## LASP1 – LIM and SH3 domain protein 1 in Equus caballus

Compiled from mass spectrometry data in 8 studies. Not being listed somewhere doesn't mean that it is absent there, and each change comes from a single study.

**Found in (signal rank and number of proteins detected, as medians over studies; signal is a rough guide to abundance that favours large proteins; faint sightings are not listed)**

- deep digital flexor tendon [rank 200 of 3900 (1 study)]
- common digital extensor tendon [rank 200 of 3800 (1 study)]
- superficial digital flexor tendon [rank 220 of 4600 (1 study)]
- myofibroblasts [rank 260 of 3200 (1 study)]
- articular cartilage [rank 560 of 3000 (1 study)]
- dental pulp [rank 360 of 880 (1 study)]
- endometrium [rank 540 of 2000 (1 study)]
- right ventricle [rank 1300 of 4600 (1 study)]
- left atrium [rank 1100 of 3100 (3 studies, 990 to 1800)]
- left ventricle [rank 1500 of 4500 (1 study)]
- right atrium [rank 1600 of 3900 (2 studies, 1400 to 1800)]